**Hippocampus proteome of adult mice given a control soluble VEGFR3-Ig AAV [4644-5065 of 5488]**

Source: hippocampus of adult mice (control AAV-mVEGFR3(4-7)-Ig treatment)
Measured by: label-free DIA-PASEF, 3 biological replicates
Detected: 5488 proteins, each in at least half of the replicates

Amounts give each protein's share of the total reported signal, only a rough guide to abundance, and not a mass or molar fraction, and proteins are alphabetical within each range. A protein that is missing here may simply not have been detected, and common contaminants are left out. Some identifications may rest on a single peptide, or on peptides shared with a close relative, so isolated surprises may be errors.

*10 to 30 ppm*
Alpha- and gamma-adaptin-binding protein p34 (Aagab); ATP-binding cassette sub-family A member 6 (Abca6/Abca9); Tyrosine-protein kinase ABL2 (Abl2); Double-stranded RNA-specific adenosine deaminase (Adar); tRNA-specific adenosine deaminase 2 (Adat2); Adenylate cyclase type 3 (Adcy3); Adenylate cyclase type 5 (Adcy5); Adhesion G protein-coupled receptor L2 (Adgrl2); Protein argonaute-1 (Ago1); Alkyldihydroxyacetonephosphate synthase, peroxisomal (Agps); Allograft inflammatory factor 1 (Aif1); A-kinase anchor protein 8 (Akap8); A-kinase anchor protein 8-like (Akap8l); A-kinase anchor protein 9 (Akap9); AKT-interacting protein (Aktip); Angiomotin (Amot); Anaphase-promoting complex subunit 4 (Anapc4); Ankyrin repeat domain-containing protein 27 (Ankrd27); Ankyrin repeat domain-containing protein 49 (Ankrd49); Amyloid beta precursor protein binding family B member 2 (Apbb2); Arf-GAP with Rho-GAP domain, ANK repeat and PH domain-containing protein 2 (Arap2); Rho guanine nucleotide exchange factor 10 (Arhgef10); E3 ubiquitin-protein ligase ARIH2 (Arih2); Set1/Ash2 histone methyltransferase complex subunit ASH2 (Ash2l); Cyclic AMP-dependent transcription factor ATF-2 (Atf2); V-type proton ATPase 116 kDa subunit a 2 (Atp6v0a2); ATP synthase mitochondrial F1 complex assembly factor 2 (Atpaf2).
Ataxin-3 (Atxn3); Lipid droplet-regulating VLDL assembly factor AUP1 (Aup1); Tyrosine-protein kinase BAZ1B (Baz1b); BBSome complex member BBS2 (Bbs2); B-cell receptor-associated protein 29 (Bcap29); BET1 homolog (Bet1); Bridging integrator 2 (Bin2); BCL2/adenovirus E1B 19 kDa protein-interacting protein 2 (Bnip2); BolA-like protein 3 (Bola3); Complement C4-B (C4b); Calcium-binding protein 1 (Cabp1); Guided entry of tail-anchored proteins factor CAMLG (Camlg); Caspase-1 (Casp1); Coiled-coil domain-containing protein 134 (Ccdc134); Coiled-coil domain-containing protein 25 (Ccdc25); Coiled-coil domain-containing protein 50 (Ccdc50); Mitochondrial potassium channel (Ccdc51); Coiled-coil domain-containing protein 85B (Ccdc85b); Coiled-coil domain-containing protein 85C (Ccdc85c); CCN family member 3 (Ccn3); CD99 antigen-like protein 2 (Cd99l2); Anaphase-promoting complex subunit CDC26 (Cdc26); Cdc42 effector protein 2 (Cdc42ep2); Cadherin-9 (Cdh9); Cyclin-dependent kinase 11B (Cdk11b); Phosphatidate cytidylyltransferase 1 (Cds1); Centrosomal protein of 131 kDa (Cep131).
Centrosomal protein of 41 kDa (Cep41); Ceramide transfer protein (Cert1); Coiled-coil-helix-coiled-coil-helix domain-containing protein 5 (Chchd5); Choline/ethanolamine kinase (Chkb); Beta-chimaerin (Chn2); Cytosolic iron-sulfur assembly component 3 (Ciao3); CDGSH iron-sulfur domain-containing protein 3, mitochondrial (Cisd3); Chloride intracellular channel protein 5 (Clic5); CAP-Gly domain-containing linker protein 4 (Clip4); Lipid scramblase CLPTM1L (Clptm1l); Cx9C motif-containing protein 4 (Cmc4); Metal transporter CNNM1 (Cnnm1); CCR4-NOT transcription complex subunit 3 (Cnot3); Consortin (Cnst); Contactin-3 (Cntn3); Coilin (Coil); Coronin-6 (Coro6); Cytoplasmic polyadenylation element-binding protein 4 (Cpeb4); Copine-8 (Cpne8); Cleavage and polyadenylation specificity factor subunit 1 (Cpsf1); Cleavage and polyadenylation specificity factor subunit 2 (Cpsf2); Cellular retinoic acid-binding protein 2 (Crabp2); Death domain-containing protein CRADD (Cradd); Cleavage stimulation factor subunit 2 tau variant (Cstf2t); Cleavage stimulation factor subunit 3 (Cstf3); RNA polymerase II subunit A C-terminal domain phosphatase (Ctdp1); Beta-catenin-like protein 1 (Ctnnbl1).
Dipeptidyl peptidase 1 (Ctsc); CTTNBP2 N-terminal-like protein (Cttnbp2nl); CUE domain-containing protein 2 (Cuedc2); UPF0462 protein C4orf33 homolog (D3Ertd751e); Dephospho-CoA kinase domain-containing protein (Dcakd); DCN1-like protein 3 (Dcun1d3); Neuronal migration protein doublecortin (Dcx); L-xylulose reductase (Dcxr); DDRGK domain-containing protein 1 (Ddrgk1); DENN domain-containing protein 10 (Dennd10); Putative pre-mRNA-splicing factor ATP-dependent RNA helicase DHX32 (Dhx32); Protein diaphanous homolog 2 (Diaph2); DnaJ homolog subfamily B member 5 (Dnajb5); DnaJ homolog subfamily C member 2 (Dnajc2); DnaJ homolog subfamily C member 28 (Dnajc28); 2-(3-amino-3-carboxypropyl)histidine synthase subunit 2 (Dph2); Dr1-associated corepressor (Drap1); Segment polarity protein dishevelled homolog DVL-1 (Dvl1); Cytoplasmic dynein 2 intermediate chain 2 (Dync2i2); Enoyl-CoA hydratase domain-containing protein 2, mitochondrial (Echdc2); Enhancer of mRNA-decapping protein 3 (Edc3); Early estrogen-induced gene 1 protein (Eeig1); Ephrin-B1 (Efnb1); Epidermal growth factor receptor (Egfr); Eukaryotic translation initiation factor 1A (Eif1a); Translation initiation factor eIF2B subunit alpha (Eif2b1); Eukaryotic translation initiation factor 4E-binding protein 2 (Eif4ebp2).
Protein ELFN1 (Elfn1); Ectonucleoside triphosphate diphosphohydrolase 1 (Entpd1); Ephrin type-B receptor 3 (Ephb3); Exosome complex component RRP41 (Exosc4); FAS-associated factor 1 (Faf1); Fas apoptotic inhibitory molecule 1 (Faim); Actin-associated protein FAM107A (Fam107a); Protein FAM210B, mitochondrial (Fam210b); Protein FAM3C (Fam3c); Filamin-binding LIM protein 1 (Fblim1); F-box/LRR-repeat protein 15 (Fbxl15); F-box/LRR-repeat protein 17 (Fbxl17); F-box/LRR-repeat protein 4 (Fbxl4); F-box only protein 21 (Fbxo21); F-box only protein 3 (Fbxo3); F-box only protein 6 (Fbxo6); Filamin-C (Flnc); FLYWCH-type zinc finger-containing protein 1 (Flywch1); Forkhead box protein G1 (Foxg1); Forkhead box protein J3 (Foxj3); Forkhead box protein K1 (Foxk1); FERM and PDZ domain-containing protein 4 (Frmpd4); FUN14 domain-containing protein 2 (Fundc2); GDP-fucose protein O-fucosyltransferase 4 (Fut11); Alpha-(1,6)-fucosyltransferase (Fut8); Phospholemman (Fxyd1); Polypeptide N-acetylgalactosaminyltransferase 2 (Galnt2).
Transcriptional repressor p66 alpha (Gatad2a); Guanylate-binding protein 2 (Gbp2); Glutathione hydrolase 1 proenzyme (Ggt1); GRB10-interacting GYF protein 1 (Gigyf1); Gap junction gamma-2 protein (Gjc2); Glomulin (Glmn); Guanine nucleotide-binding protein-like 3-like protein (Gnl3l); Golgin subfamily A member 1 (Golga1); Golgi phosphoprotein 3 (Golph3); G patch domain-containing protein 11 (Gpatch11); Glypican-5 (Gpc5); G-protein coupled receptor family C group 5 member B (Gprc5b); Protein Aster-A (Gramd1a); Growth factor receptor-bound protein 14 (Grb14); Glutamate receptor ionotropic, delta-1 (Grid1); Glutamate receptor ionotropic, kainate 2 (Grik2); Glutamate receptor ionotropic, kainate 3 (Grik3); Glutamate-rich WD repeat-containing protein 1 (Grwd1); Genetic suppressor element 1 (Gse1); Glutathione S-transferase Mu 2 (Gstm2); Glutathione S-transferase theta-1 (Gstt1); Glutathione S-transferase theta-2 (Gstt2); Glutathione S-transferase theta-3 (Gstt3); 5-taurinomethyluridine-[tRNA] synthase subunit GTPB3, mitochondrial (Gtpbp3); Guanylate cyclase soluble subunit alpha-1 (Gucy1a1); H-2 class I histocompatibility antigen, alpha chain (H2-D1/H2-L/H2-Q10/…); H-2 class I histocompatibility antigen, alpha chain (H2-L/H2-D1).
Hyaluronan and proteoglycan link protein 3 (Hapln3); E3 ubiquitin-protein ligase HECTD1 (Hectd1); Protein HEXIM1 (Hexim1); Porphobilinogen deaminase (Hmbs); 3-keto-steroid reductase/17-beta-hydroxysteroid dehydrogenase 7 (Hsd17b7); Heat shock 70 kDa protein 14 (Hspa14); Hyccin (Hycc1); ICOS ligand (Icoslg); Intraflagellar transport protein 25 homolog (Ift25); Intraflagellar transport protein 27 homolog (Ift27); Intraflagellar transport-associated protein (Iftap); Insulin-like growth factor-binding protein 5 (Igfbp5); Inosine-5'-monophosphate dehydrogenase 1 (Impdh1); SOSS complex subunit C (Inip); Iron-responsive element-binding protein 2 (Ireb2); Ubiquitin-like protein ISG15 (Isg15); Immunoglobulin superfamily containing leucine-rich repeat protein 2 (Islr2); Integrin beta-2 (Itgb2); Inter-alpha-trypsin inhibitor heavy chain H2 (Itih2); Inositol-trisphosphate 3-kinase C (Itpkc); Tyrosine-protein kinase JAK1 (Jak1); Jupiter microtubule associated homolog 2 (Jpt2); Kazrin (Kazn); Inward rectifier potassium channel 4 (Kcnj4); KH homology domain-containing protein 4 (Khdc4); Kinesin-like protein KIF16B (Kif16b/Kif1c/Stard9/…); Kinesin-like protein KIF1B (Kif1b).
Krueppel-like factor 13 (Klf13); Kelch-like protein 3 (Klhl3); Small kinetochore-associated protein (Knstrn); Kinase suppressor of Ras 2 (Ksr2); La-related protein 7 (Larp7); LIM domain-binding protein 3 (Ldb3); Lipoyl synthase, mitochondrial (Lias); LIM domain-containing protein 1 (Limd1); Protein lin-7 homolog B (Lin7b); Octanoyl-[acyl-carrier-protein]:protein N-octanoyltransferase LIPT2, mitochondrial (Lipt2); Phosphatidate phosphatase LPIN2 (Lpin2); Lipopolysaccharide-responsive and beige-like anchor protein (Lrba); Leucine-rich repeat and calponin homology domain-containing protein 2 (Lrch2); Leucine-rich repeat and fibronectin type III domain-containing protein 1 (Lrfn1); Leucine-rich repeat and fibronectin type-III domain-containing protein 3 (Lrfn3); Leucine-rich repeat-containing protein 58 (Lrrc58); Leucine-rich repeat neuronal protein 1 (Lrrn1); Lysozyme C-2 (Lyz2); Mitogen-activated protein kinase kinase kinase 7 (Map3k7); Mitogen-activated protein kinase kinase kinase kinase 5 (Map4k5); Matrilin-4 (Matn4); Myoglobin (Mb); Methyl-CpG-binding domain protein 3 (Mbd3); Multiple coagulation factor deficiency protein 2 homolog (Mcfd2); Mitochondrial calcium uniporter regulator 1 (Mcur1); Mediator of RNA polymerase II transcription subunit 21 (Med21); Multiple epidermal growth factor-like domains protein 10 (Megf10).
N(6)-adenosine-methyltransferase catalytic subunit METTL3 (Mettl3); [F-actin]-monooxygenase MICAL1 (Mical1); Mid1-interacting protein 1 (Mid1ip1); MIF4G domain-containing protein (Mif4gd); Malonyl-CoA decarboxylase, mitochondrial (Mlycd); Vacuolar fusion protein MON1 homolog A (Mon1a); MRG/MORF4L-binding protein (Mrgbp); Large ribosomal subunit protein uL23m (Mrpl23); Large ribosomal subunit protein uL30m (Mrpl30); Small ribosomal subunit protein bS21m (Mrps21); Small ribosomal subunit protein mS35 (Mrps35); Metallothionein-1 (Mt1); Metallothionein-2 (Mt2); Cytochrome c oxidase subunit 1 (Mtco1); Bifunctional methylenetetrahydrofolate dehydrogenase/cyclohydrolase 2, mitochondrial (Mthfd2l); Myotubularin-related protein 12 (Mtmr12); NADH-ubiquinone oxidoreductase chain 4L (Mtnd4l); Musculoskeletal embryonic nuclear protein 1 (Mustn1); Unconventional myosin-Ic (Myo1c); Rab effector MyRIP (Myrip); Asparaginyl-tRNA synthetase (Nars2); Nuclear receptor coactivator 6 (Ncoa6); Nuclear receptor corepressor 2 (Ncor2); Neurogenic differentiation factor 2 (Neurod2); NHS-like protein 1 (Nhsl1); Neuroligin-1 (Nlgn1); 28S rRNA (cytosine-C(5))-methyltransferase (Nop2).
N-acetylneuraminate lyase (Npl); GATOR1 complex protein NPRL3 (Nprl3); NEDD8 ultimate buster 1 (Nub1); Cytosolic Fe-S cluster assembly factor NUBP1 (Nubp1); Uridine diphosphate glucose pyrophosphatase NUDT14 (Nudt14); FMR1-interacting protein NUFIP2 (Nufip2); Nuclear pore membrane glycoprotein 210 (Nup210); Nucleoporin Nup37 (Nup37); Neuronal tyrosine-phosphorylated phosphoinositide-3-kinase adapter 1 (Nyap1); Olfactory marker protein (Omp); Oligophrenin-1 (Ophn1); Optineurin (Optn); Oxysterol-binding protein-related protein 11 (Osbpl11); Oxysterol-binding protein-related protein 3 (Osbpl3); OTU domain-containing protein 4 (Otud4); Esterase OVCA2 (Ovca2); Prolyl 4-hydroxylase subunit alpha-1 (P4ha1); Serine/threonine-protein kinase PAK 6 (Pak6); Paralemmin-3 (Palm3); Pantothenate kinase 2, mitochondrial (Pank2); Presenilin-associated rhomboid-like protein, mitochondrial (Parl); Alpha-parvin (Parva); Protein-L-isoaspartate O-methyltransferase domain-containing protein 1 (Pcmtd1); Purkinje cell protein 4-like protein 1 (Pcp4l1); PDZ and LIM domain protein 2 (Pdlim2); PDZ domain-containing protein 8 (Pdzd8); Phosphoglycerate kinase 2 (Pgk2).
Phosphoglucomutase-like protein 5 (Pgm5); Phosphatase and actin regulator 3 (Phactr3); Polyhomeotic-like protein 3 (Phc3); Phosphorylase b kinase regulatory subunit alpha, skeletal muscle isoform (Phka1); PH domain leucine-rich repeat-containing protein phosphatase 1 (Phlpp1); PH domain leucine-rich repeat-containing protein phosphatase 2 (Phlpp2); 1-phosphatidylinositol 3-phosphate 5-kinase (Pikfyve); E3 ubiquitin-protein ligase Praja-2 (Pja2); Pleckstrin homology domain-containing family B member 1 (Plekhb1); Perilipin-4 (Plin4); Polyisoprenoid diphosphate/phosphate phosphohydrolase PLPP6 (Plpp6); Probable thioesterase PNKD (Pnkd); Patatin-like phospholipase domain-containing protein 6 (Pnpla6); Protein O-glucosyltransferase 1 (Poglut1); Pogo transposable element with ZNF domain (Pogz); DNA-directed RNA polymerase II subunit GRINL1A (Polr2m); Protein O-linked-mannose beta-1,4-N-acetylglucosaminyltransferase 2 (Pomgnt2); Protein O-mannose kinase (Pomk); Phosphopantothenoylcysteine decarboxylase (Ppcdc); Peptidyl-prolyl cis-trans isomerase E (Ppie); Protein phosphatase 1 regulatory subunit 14B (Ppp1r14b); PR domain zinc finger protein 8 (Prdm8); 5'-AMP-activated protein kinase subunit gamma-1 (Prkag1); Prominin-1 (Prom1); Proline-rich protein 3 (Prr3); Proteasome assembly chaperone 1 (Psmg1); Proteasome assembly chaperone 4 (Psmg4).
Tyrosine-protein phosphatase non-receptor type 3 (Ptpn3); Paxillin (Pxn); Pyrroline-5-carboxylate reductase 1, mitochondrial (Pycr1); Uncharacterized protein FLJ45252 homolog (Q6PIU9); Ashwin (Q922M7); Glutaredoxin-like protein C5orf63 homolog (Q9CWB7); UPF0690 protein C1orf52 homolog (Q9CWU4); Mitochondrial protein C2orf69 homolog (Q9D9H8); Rab GTPase-binding effector protein 2 (Rabep2); Ras-related C3 botulinum toxin substrate 2 (Rac2); Ran-binding protein 6 (Ranbp6); Ras association domain-containing protein 2 (Rassf2); Ribonucleoprotein PTB-binding 1 (Raver1); Ribonucleoprotein PTB-binding 2 (Raver2); RB1-inducible coiled-coil protein 1 (Rb1cc1); Retinoblastoma-binding protein 5 (Rbbp5); RNA-binding protein 25 (Rbm25); RNA-binding protein 26 (Rbm26); Transcription factor p65 (Rela); Riboflavin kinase (Rfk); Raftlin (Rftn1); E3 ubiquitin-protein ligase Rnf220 (Rnf220); Ribose-5-phosphate isomerase (Rpia); Regulation of nuclear pre-mRNA domain-containing protein 2 (Rprd2); Mitochondrial mRNA pseudouridine synthase Rpusd3 (Rpusd3); Ribosomal L1 domain-containing protein 1 (Rsl1d1); Rhotekin (Rtkn).
Protein SAAL1 (Saal1); Scaffold attachment factor B2 (Safb2); Sterile alpha motif domain-containing protein 10 (Samd10); Sodium channel protein type 8 subunit alpha (Scn8a); Retinoid-inducible serine carboxypeptidase (Scpep1); Protein transport protein Sec23B (Sec23b); Translocation protein SEC62 (Sec62); Serine incorporator 1 (Serinc1); Serine protease inhibitor A3N (Serpina3n); Histone-lysine N-methyltransferase SETD1A (Setd1a); Seizure protein 6 (Sez6); SH3 domain-binding protein 4 (Sh3bp4); Protein shisa-9 (Shisa9); Solute carrier family 25 member 32 (Slc25a32); SAFB-like transcription modulator (Sltm); Small acidic protein (Smap); SWI/SNF-related matrix-associated actin-dependent regulator of chromatin subfamily A member 5 (Smarca5); SWI/SNF-related matrix-associated actin-dependent regulator of chromatin subfamily D member 1 (Smarcd1); Structural maintenance of chromosomes flexible hinge domain-containing protein 1 (Smchd1); Survival motor neuron protein (Smn1); Sorting nexin-13 (Snx13); Spastin (Spast); Spermatogenesis-associated protein 2 (Spata2); Sprouty-related, EVH1 domain-containing protein 1 (Spred1); Sprouty-related, EVH1 domain-containing protein 3 (Spred3); Protein sprouty homolog 2 (Spry2); Steroid receptor RNA activator 1 (Sra1).
Signal transducer and activator of transcription 3 (Stat3); Serine/threonine-protein kinase 38 (Stk38); Syntaxin-5 (Stx5); Sushi domain-containing protein 2 (Susd2); Switch-associated protein 70 (Swap70); DNA repair protein SWI5 homolog (Swi5); Symplekin (Sympk); Synaptotagmin-like protein 2 (Sytl2); SUZ RNA-binding domain-containing (Szrd1); TGF-beta-activated kinase 1 and MAP3K7-binding protein 3 (Tab3); Transforming acidic coiled-coil-containing protein 2 (Tacc2); TBC domain-containing protein kinase-like protein (Tbck); T-box brain protein 1 (Tbr1); Transmembrane emp24 domain-containing protein 2 (Tmed2); Protein kish-A (Tmem167a); Transmembrane protein 177 (Tmem177); Transmembrane protein 205 (Tmem205); Osmosensitive cation channel TMEM63C (Tmem63c); Trimethyllysine dioxygenase, mitochondrial (Tmlhe); TNFAIP3-interacting protein 1 (Tnip1); Activated CDC42 kinase 1 (Tnk2); Trinucleotide repeat-containing gene 6B protein (Tnrc6b); TOM1-like protein 1 (Tom1l1); Tubulin polyglutamylase complex subunit 1 (Tpgs1); Thiamine pyrophosphokinase 1 (Tpk1); Trafficking protein particle complex subunit 6B (Trappc6b); E3 ubiquitin-protein ligase TRIP12 (Trip12).
tRNA (adenine(58)-N(1))-methyltransferase catalytic subunit TRMT61A (Trmt61a); Mitochondrial tRNA-specific 2-thiouridylase 1 (Trmu); Transient receptor potential cation channel subfamily V member 2 (Trpv2); tRNA-splicing endonuclease subunit Sen34 (Tsen34); Tetraspanin-15 (Tspan15); Tetratricopeptide repeat protein 33 (Ttc33); Thioredoxin domain-containing protein 15 (Txndc15); Tyrosine-protein kinase receptor TYRO3 (Tyro3); Ubiquitin-conjugating enzyme E2 G1 (Ube2g1); Ubiquitin conjugation factor E4 A (Ube4a); E3 ubiquitin-protein ligase UBR1 (Ubr1); UBX domain-containing protein 2B (Ubxn2b); UBX domain-containing protein 4 (Ubxn4); E3 UFM1-protein ligase 1 (Ufl1); Ufm1-specific protease 1 (Ufsp1); 2-hydroxyacylsphingosine 1-beta-galactosyltransferase (Ugt8); Serine/threonine-protein kinase ULK3 (Ulk3); Netrin receptor UNC5C (Unc5c); Ubiquitin carboxyl-terminal hydrolase 13 (Usp13); Ubiquitin carboxyl-terminal hydrolase 19 (Usp19); Ubiquitin carboxyl-terminal hydrolase 39 (Usp39); UV radiation resistance-associated protein (Uvrag); UDP-glucuronic acid decarboxylase 1 (Uxs1); Vesicle-associated membrane protein 4 (Vamp4); Very low-density lipoprotein receptor (Vldlr); GATOR2 complex protein WDR24 (Wdr24); Integrator complex assembly factor WDR73 (Wdr73).
WD repeat-containing protein 81 (Wdr81); WD repeat, SAM and U-box domain-containing protein 1 (Wdsub1); Serine/threonine-protein kinase WNK3 (Wnk3); ATPase WRNIP1 (Wrnip1); Pre-mRNA-splicing regulator WTAP (Wtap); Protein KIBRA (Wwc1); XIAP-associated factor 1 (Xaf1); XK-related protein 4 (Xkr4); Zinc finger CCCH domain-containing protein 18 (Zc3h18); Zinc finger C3HC-type protein 1 (Zc3hc1); Zinc finger TRAF-type-containing protein 1 (Zftraf1); Zinc finger protein 330 (Znf330); Zinc finger protein 532 (Znf532); NFX1-type zinc finger-containing protein 1 (Znfx1); Zinc-regulated GTPase metalloprotein activator 1 (Zng1); Zinc finger SWIM domain-containing protein 8 (Zswim8); Outer kinetochore KNL1 complex subunit ZWINT (Zwint).